## CK-2-68 versus untreated: metabolites of Plasmodium falciparum-infected red blood cells

Red blood cells infected with trophozoite-stage Plasmodium falciparum were purified by MACS. They were then treated for 2.5 hours with ten times the IC50 of CK-2-68 or left untreated. CK-2-68 is an antimalarial that inhibits the parasite's mitochondrial cytochrome bc1 complex, which in blood stages chiefly serves to supply oxidized ubiquinone to dihydroorotate dehydrogenase for pyrimidine synthesis.

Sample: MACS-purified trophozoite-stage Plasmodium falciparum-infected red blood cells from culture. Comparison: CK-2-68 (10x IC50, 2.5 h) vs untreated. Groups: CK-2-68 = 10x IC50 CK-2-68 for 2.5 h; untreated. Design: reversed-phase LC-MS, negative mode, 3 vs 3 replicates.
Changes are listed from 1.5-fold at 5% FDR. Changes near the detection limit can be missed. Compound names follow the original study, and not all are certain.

Of 134 compounds tested, 10 were higher and 9 lower in “CK-2-68” than in “untreated”.

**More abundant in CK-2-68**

| name | fold change | consistent replicates |
| --- | --- | --- |
| Dihydroorotic acid | 47× | 3/3 |
| N-Carbamoylaspartic acid | 13× | 3/3 |
| Lysine | 2.6× | 3/3 |
| GMP | 2.2× | 3/3 |
| dAMP | 2.2× | 3/3 |
| GDP | 2.1× | 3/3 |
| dGMP or AMP | 2× | 3/3 |
| dATP | 1.8× | 3/3 |
| N-Acetylglucosamine 1-phosphate or N-Acetylglucosamine 6-phosphate | 1.7× | 3/3 |
| dGDP or ADP | 1.6× | 3/3 |

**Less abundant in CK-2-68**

| molecule | fold change | consistent replicates |
| --- | --- | --- |
| XMP | 4.2× | 3/3 |
| UTP | 3.7× | 3/3 |
| UDP | 2.4× | 3/3 |
| UMP | 2.4× | 3/3 |
| Aconitic acid | 2.1× | 3/3 |
| dTDP | 2× | 3/3 |
| Biotin | 1.9× | 3/3 |
| CTP | 1.8× | 3/3 |
| dCTP | 1.6× | 3/3 |

Dihydroorotic acid rises most sharply, followed by N-carbamoylaspartic acid. Uridine nucleotides fall, from UTP through UDP and UMP, as do CTP and dCTP. This points to a block at the dihydroorotate dehydrogenase step of pyrimidine synthesis.